Title: Bos taurus GALM Galactose mutarotase

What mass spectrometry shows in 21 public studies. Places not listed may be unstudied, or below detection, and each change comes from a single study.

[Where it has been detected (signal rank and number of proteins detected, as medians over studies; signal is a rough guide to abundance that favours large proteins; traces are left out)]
• liver — #79 of 720 (1 study)
• submandibular gland — #170 of 3100 (1 study)
• blastocyst — #220 of 2300 (1 study)
• endometrial epithelial cells — #200 of 1700 (1 study)
• kidney — #440 of 5200 (1 study)
• testis — #430 of 4400 (1 study)
• rumen wall — #180 of 560 (1 study)
• myoblasts — #620 of 4800 (1 study)
• milk somatic cells — #470 of 1500 (1 study)
• MDBK cells (Bos taurus with Caprine alphaherpesvirus 1) — #800 of 3100 (1 study)
• MDBK cells — #820 of 3100 (1 study)
• soft palate epithelial cells (Bos taurus with Foot-and-mouth disease virus) — #880 of 2400 (1 study)
• sperm — #940 of 2100 (2 studies, 910 to 980)
• granulosa cells — #1400 of 4100 (1 study)
• anterior pituitary — #1400 of 3800 (1 study)
• corpus luteum — #1000 of 1700 (1 study)
• rumen epithelium — #1900 of 3000 (1 study)
• arcuate nucleus — #2300 of 4300 (1 study)

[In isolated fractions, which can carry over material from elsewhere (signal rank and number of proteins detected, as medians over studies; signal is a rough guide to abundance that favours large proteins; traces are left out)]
• milk, extracellular vesicles — #57 of 500 (1 study)
• lens cortex, soluble fraction — #180 of 710 (1 study)

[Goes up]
• corpus luteum of German Fleckvieh dairy cows | estrous cycle day 8-12 vs day 5-7 | 1.7× (n=8)
• pools of 4 in vivo-developed embryos from Holstein donor cows | blastocyst vs 8-12 cell stage | 12× (n=4)
• small extracellular vesicles isolated by ultracentrifugation from foetal bovine serum | heat inactivation after EV depletion vs no heat inactivation | 2.4× (n=3)
• small extracellular vesicles isolated by ultracentrifugation from foetal bovine serum | heat inactivation after EV depletion vs heat inactivation before EV depletion | 2× (n=3)

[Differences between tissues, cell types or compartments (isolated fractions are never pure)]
• insoluble fraction of lens cortex fiber cells from bovine lenses | outer cortex region 1 vs outer cortex region 2 | 2.3× higher (n=4)